## Homo sapiens STX1B, Syntaxin-1B

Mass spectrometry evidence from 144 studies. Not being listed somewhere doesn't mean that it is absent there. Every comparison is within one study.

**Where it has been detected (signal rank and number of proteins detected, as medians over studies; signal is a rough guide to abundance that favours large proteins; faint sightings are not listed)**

temporal cortex | #36 of 4800 (2 studies, 33 to 39)
entorhinal cortex | #60 of 4800 (1 study)
prefrontal cortex | #40 of 1600 (3 studies, 37 to 330)
cerebellum | #61 of 3700 (5 studies, 34 to 200)
cerebral cortex | #79 of 5500 (5 studies, 43 to 590)
CA1 region of hippocampus | #79 of 5300 (1 study)
brain parenchyma | #29 of 570 (1 study)
cerebellar cortex | #51 of 1500 (1 study)
occipital cortex | #90 of 3800 (1 study)
parietal cortex | #95 of 3700 (1 study)
perirhinal cortex | #110 of 4900 (1 study)
substantia nigra | #95 of 3200 (4 studies, 68 to 130)
hippocampus | #110 of 4100 (4 studies, 73 to 140)
dorsolateral prefrontal cortex | #93 of 2800 (1 study)
premotor cortex | #120 of 3700 (1 study)
brain capillary | #41 of 390 (1 study)
sensorimotor cortex | #120 of 3200 (1 study)
frontal cortex | #120 of 3500 (6 studies, 83 to 320)
middle temporal gyrus | #120 of 3200 (1 study)
brain | #150 of 4300 (6 studies, 83 to 870)
temporal lobe | #150 of 3800 (1 study)
brainstem | #200 of 4000 (1 study)
dentate gyrus | #250 of 4900 (1 study)
white matter | #160 of 2000 (6 studies, 120 to 600)
Purkinje cells | #240 of 3400 (1 study)
motor cortex | #250 of 3000 (1 study)
meninges | #230 of 2400 (1 study)
olfactory bulb | #260 of 3000 (2 studies, 200 to 320)
cerebral arteries | #120 of 430 (1 study)
amygdala | #250 of 1700 (1 study)
spinal cord | #180 of 820 (1 study)
induced neurons | #540 of 5900 (5 studies, 380 to 1700)
glioblastoma tumor | #410 of 3100 (1 study)
iPSC-derived dopaminergic neurons | #690 of 8800 (1 study)
iPSC-derived neurons | #630 of 6900 (5 studies, 400 to 3600)
neural retina | #270 of 810 (1 study)
LGG275 astrocytoma cells | #740 of 5300 (1 study)
midbrain organoids | #670 of 4400 (2 studies, 520 to 820)
subplate | #300 of 830 (1 study)
high-grade glioma | #630 of 3500 (2 studies, 560 to 690)
cortical organoids | #750 of 4900 (4 studies, 570 to 1500)
medulla oblongata | #580 of 2900 (1 study)
retina | #700 of 4100 (2 studies, 670 to 730)
iPSC-derived neural cells | #1000 of 8300 (1 study)
germinal vesicle oocytes | #990 of 6000 (1 study)
iPSC-derived midbrain dopaminergic neurons | #1100 of 6800 (2 studies, 720 to 1400)
cerebellar white matter | #390 of 890 (1 study)
2-cell embryo | #1100 of 6100 (1 study)
neurons | #1200 of 5800 (1 study)
striatum | #500 of 840 (1 study)
iPSC-derived neuronal cells | #1600 of 7600 (1 study)
telencephalic organoids | #1500 of 5900 (1 study)
double-positive cells | #1500 of 5800 (1 study)
cortical neurons | #960 of 2200 (1 study)
pheochromocytoma cells | #1200 of 3600 (1 study)
medulloblastoma tumor | #2000 of 8300 (1 study)
cerebrospinal fluid | #770 of 1200 (1 study)
pluripotent stem cell-derived neurons | #1400 of 4100 (1 study)
trigeminal ganglion | #1100 of 2300 (1 study)
cerebral organoids | #1900 of 6500 (6 studies, 790 to 3100)
iPSC-derived cortical neurons | #1800 of 5500 (2 studies, 170 to 3400)
blastocyst | #1900 of 5800 (1 study)
medulloblastoma | #2400 of 7700 (2 studies, 2000 to 2900)
frontal lobe | #1600 of 3000 (1 study)
differentiated neural progenitor cells | #2400 of 5900 (1 study)
temporal artery | #2200 of 4200 (1 study)
lung | #3300 of 8800 (1 study)
MAST109 cells | #3400 of 8700 (1 study)
stem cell-derived cerebral organoids | #2900 of 5600 (1 study)
KCNR cells | #3700 of 8700 (1 study)
Mast97 cells | #3700 of 8700 (1 study)
brain organoids (Homo sapiens with Oropouche virus) | #2900 of 5200 (1 study)
astrocytes | #3100 of 5600 (1 study)
astrocytes (Homo sapiens with Human immunodeficiency virus 1 with Severe acute respiratory syndrome coronavirus 2) | #3200 of 5600 (1 study)
astrocytes (Homo sapiens with Severe acute respiratory syndrome coronavirus 2) | #3300 of 5600 (1 study)
SH-SY5Y cells | #4300 of 8600 (4 studies, 1400 to 5000)
neural progenitor cells | #3900 of 6700 (2 studies, 2500 to 5300)
embryonic stem cells | #4900 of 8300 (2 studies, 4600 to 5200)
induced pluripotent stem cells | #5400 of 8000 (1 study)
iPSC-derived astrocytes (Homo sapiens with JC polyomavirus) | #5300 of 7600 (1 study)

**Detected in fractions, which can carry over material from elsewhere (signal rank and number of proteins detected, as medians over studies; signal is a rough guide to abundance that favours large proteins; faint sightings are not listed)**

hippocampus, RIPA buffer extract | #14 of 4200 (1 study)
middle frontal gyrus, membranes | #34 of 1700 (1 study)
frontal cortex, extracellular matrix | #32 of 900 (1 study)
cerebral cortex, synaptoneurosomes | #80 of 5400 (1 study)
spinal cord, synaptoneurosomes | #82 of 5500 (1 study)
brain, extracellular vesicles | #54 of 2400 (2 studies, 33 to 76)
hippocampus, lysis buffer extract | #80 of 4300 (1 study)
cerebral cortex, synaptosomes | #49 of 840 (1 study)
prefrontal cortex, large extracellular vesicles | #64 of 1100 (1 study)
prefrontal cortex, small extracellular vesicles | #46 of 510 (1 study)
brain, sarkosyl-insoluble fraction | #110 of 2500 (1 study)
frontal cortex, aggregate-depleted supernatant | #92 of 1500 (1 study)
white matter, extracellular vesicles | #150 of 3500 (1 study)
cingulate gyrus, sarkosyl-insoluble fraction | #85 of 1100 (1 study)
brain, total lysate | #100 of 1100 (1 study)
brain white matter, myelin | #230 of 4600 (1 study)
frontal cortex, high-speed pellet | #110 of 1100 (1 study)
substantia nigra, synaptosomes | #120 of 1100 (1 study)
subventricular zone, extracellular matrix | #120 of 700 (1 study)
frontal cortex, sarkosyl-insoluble fraction | #210 of 2100 (1 study)
substantia nigra, neuromelanin granules | #200 of 1800 (1 study)
fetal cortex cerebroids, insoluble extracellular matrix fraction | #260 of 2500 (1 study)
brain microvessels, microvessels | #210 of 1600 (1 study)
angular gyrus, sarkosyl-insoluble fraction | #470 of 7500 (1 study)
substantia nigra pars compacta, neuromelanin granules | #190 of 1200 (1 study)
brain, extracellular matrix | #190 of 1200 (1 study)
retina, RIPA buffer extract | #380 of 4600 (1 study)
parietal cortex, extracellular matrix | #150 of 590 (1 study)
angular gyrus, Sarkosyl-soluble fraction | #420 of 4000 (1 study)
cerebral cortex, microvessels | #620 of 6100 (1 study)
Brodmann area 39 cortex, sarkosyl-insoluble fraction | #320 of 1200 (1 study)
retina, lysis buffer extract | #670 of 4400 (1 study)
neuroblastoma xenograft, plasma membrane | #670 of 4300 (1 study)
NBL-S cells, plasma membrane | #720 of 4800 (1 study)
fetal cortex cerebroids, cellular CHAPS-soluble fraction | #590 of 2700 (1 study)
iPSC-derived cortical neurons, insoluble fraction | #690 of 3200 (1 study)
fetal cortex cerebroids, soluble ECM fraction | #810 of 2800 (1 study)
NB-EBC1 cells, plasma membrane | #1100 of 5000 (1 study)
IMR-5 cells, plasma membrane | #1000 of 4500 (1 study)
NGP cells, plasma membrane | #1100 of 5500 (1 study)
SH-SY5Y cells, plasma membrane | #1300 of 4600 (1 study)

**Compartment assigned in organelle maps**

plasma membrane | MRC-5 cells, HFFF2 cells, U2OS cells, iNeurons

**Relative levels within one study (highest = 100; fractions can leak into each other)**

cortical neurons 100
MOLT-13 cells 100, MOLT-3 cells 70, MOLT-14 cells 48, PF-382 cells 36, down to MOLT-16 cells 4
spinal cord 100, subplate 45, cerebellar white matter 31, striatum 21, down to medial ganglionic eminence 10

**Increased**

term vs second trimester gestation [extracellular vesicles isolated from human amniotic fluid]: 1.9× (n=6)
day 43 vs day 0 of differentiation [human cerebral organoids derived from stem cells]: 1.7× (n=4)
day 70 vs day 0 of differentiation [human cerebral organoids derived from stem cells]: 3.2× (n=4)
day 120 vs day 0 of differentiation [human cerebral organoids derived from stem cells]: 3.5× (n=4)
neurons vs neural progenitor cells [cortical neurons differentiated from human induced pluripotent stem cells vs neural progenitor cells differentiated from human induced pluripotent stem cells]: quantified only in Neurons (n=6)
cortical organoids (IDMA medium) vs undifferentiated iPSCs [10-week cortical organoids differentiated from human induced pluripotent stem cells vs human induced pluripotent stem cells (UCLiOO017-A-1 line)]: 120× (n=3)
cortical organoids (BrainPhys medium) vs undifferentiated iPSCs [10-week cortical organoids differentiated from human induced pluripotent stem cells vs human induced pluripotent stem cells (UCLiOO017-A-1 line)]: 180× (n=3)
14 days of differentiation (PBS) vs undifferentiated [human neural stem cells differentiated in culture for 14 days vs human neural stem cells in culture]: 13× (n=3)
Inflachromene (5 days) vs untreated [proliferative early-passage human IMR90 lung fibroblasts]: 2× (n=3)
serum starvation (0.01% FBS, 1 day) vs complete medium [proliferative early-passage human IMR90 lung fibroblasts]: 2.2× (n=3)
replicative senescence vs proliferative cells [human IMR90 lung fibroblasts]: 1.6× (n=4)
Ngn2-induced neurons (18 days) vs hiPSCs [human hiPSC-derived Ngn2-induced neurons vs human hiPSCs]: 56× (n=2)
day 1 vs day 0 of neuronal differentiation [H9 human embryonic stem cells differentiating into induced neurons by NGN2 induction]: 1.5× (n=2)
day 2 vs day 0 of neuronal differentiation [H9 human embryonic stem cells differentiating into induced neurons by NGN2 induction]: 1.6× (n=2)
day 4 vs day 0 of neuronal differentiation [H9 human embryonic stem cells differentiating into induced neurons by NGN2 induction]: 2.1× (n=2)
day 6 vs day 0 of neuronal differentiation [H9 human embryonic stem cells differentiating into induced neurons by NGN2 induction]: 3.2× (n=2); this study has 3 more such comparisons
9 days of differentiation vs undifferentiated iPSCs [human iPSC-derived NGN2-induced glial-free excitatory neurons (igNeurons) differentiated from iPSCs]: 8.9× (n=3)
day 15 vs day 9 of differentiation [human iPSC-derived NGN2-induced glial-free excitatory neurons (igNeurons) differentiated from iPSCs]: 1.8× (n=3)
day 40 neurons vs undifferentiated iPSCs [human iPSC-derived NGN2-induced glial-free excitatory neurons (igNeurons) differentiated from iPSCs]: 30× (n=3)
day 7 of neuronal induction vs undifferentiated iPSCs [human iPSC-derived cells carrying doxycycline-inducible NGN2, cultured feeder-free]: 23× (n=3)
day 14 of neuronal induction vs undifferentiated iPSCs [human iPSC-derived cells carrying doxycycline-inducible NGN2, cultured feeder-free]: 40× (n=3)
iPSC 201B7 vs parental dermal fibroblasts [human induced pluripotent stem cells 201B7 vs human dermal fibroblasts HDF1388 in culture]: 2.2× (n=3)
day 3 of neuronal differentiation vs undifferentiated iPSCs [human KOLF2.1J iPSCs differentiated into neurons in culture]: 2.9× (n=5)
day 7 of neuronal differentiation vs undifferentiated iPSCs [human KOLF2.1J iPSCs differentiated into neurons in culture]: 25× (n=5)
day 10 of neuronal differentiation vs undifferentiated iPSCs [human KOLF2.1J iPSCs differentiated into neurons in culture]: 39× (n=5)
day 14 of neuronal differentiation vs undifferentiated iPSCs [human KOLF2.1J iPSCs differentiated into neurons in culture]: 53× (n=5); this study has 2 more such comparisons
day 5 vs day 3 of doxycycline-induced NGN3 differentiation [human NGN3-inducible iPSC-derived neurons (NGN3m line) differentiated in culture]: 10× (n=3)
day 15 of differentiation vs day 0, wild type [human LUHMES cells differentiated towards neurons in culture]: quantified only in WT day 15 (n=3)
differentiation time point 10 vs time point 1 [human iPSC-derived patterned motor neurons]: 6.1× (n=2)
day 60 vs day 40 [intact dorsal forebrain-enriched telencephalic organoids grown from human H9 embryonic stem cells]: 1.5× (n=3)
day 90 vs day 60 [intact dorsal forebrain-enriched telencephalic organoids grown from human H9 embryonic stem cells]: 1.6× (n=3)
aging vs control [human WI-38 fibroblast cells]: 2.1×

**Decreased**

triple-negative breast tumor vs matched adjacent non-tumor tissue [surgically resected breast tissue from patients with triple-negative breast cancer]: 9.8× (n=9)
development group (neonates and infants) vs children and adults [brain microvessels isolated from post-mortem human cortex]: 3.8× (n=10)
JC polyomavirus infection (day 21) vs mock infection [small extracellular vesicles from the supernatant of human iPSC-derived astrocytes]: 2.4× (n=4)
day 17 of differentiation vs day 0 [human induced pluripotent stem cells differentiated into keratinocytes in culture]: quantified only in Day 0 (n=5)
semantic dementia vs non-demented controls [laser-microdissected grey matter of temporal cortex from human post-mortem brain]: 1.6× (n=22)

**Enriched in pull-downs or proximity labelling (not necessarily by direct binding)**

anti-pS65-Ub IP vs IgG isotype control IP [anti-ubiquitin-pS65 and control IgG immunoprecipitates from frontal cortex of Alzheimer's disease patients]: 7.4× (n=5)

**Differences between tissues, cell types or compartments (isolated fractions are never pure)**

density fraction 7 (mitochondria-enriched EVs) vs fraction 4 (endo-lysosomal-enriched EVs) [extracellular vesicles isolated by density gradient from postmortem brain tissue of individuals with Alzheimer's disease]: 1.8× lower (n=8)
density fraction 8 vs fraction 1 [extracellular vesicles isolated by density gradient from postmortem brain tissue of individuals with Alzheimer's disease]: 1.9× lower (n=5)
artery vs adjacent parenchyma, non-demented control [Homo sapiens]: 3.9× lower (n=4)
neurites vs somata, wild-type ZNF804A [Homo sapiens iPSC-derived cortical neurons]: 1.9× higher (n=5)
hSYN1::dTomato+ neurons vs SOX2::EGFP+ progenitors at day 40 [Homo sapiens]: 2.4× higher (n=3)
hSYN1::dTomato+ neurons vs SOX2::EGFP+ progenitors at day 60 [Homo sapiens]: 2× higher (n=3)
hSYN1::dTomato+ neurons vs SOX2::EGFP+ progenitors at day 90 [Homo sapiens]: 1.7× higher (n=3)
hSYN1::dTomato+ neurons vs SOX2::EGFP+ progenitors at day 120 [Homo sapiens]: 2.1× higher (n=3)
spinal cord vs cerebral cortex [formalin-fixed paraffin-embedded mid-gestation human fetal brain tissue (14-16 gestational weeks)]: 4.3× higher (n=6)
purified myelin vs white matter homogenate [Homo sapiens white matter]: 1.7× higher (n=2)
white matter vs cortex in control brain [laser-microdissected formalin-fixed post-mortem human brain tissue]: 2.3× lower (n=3)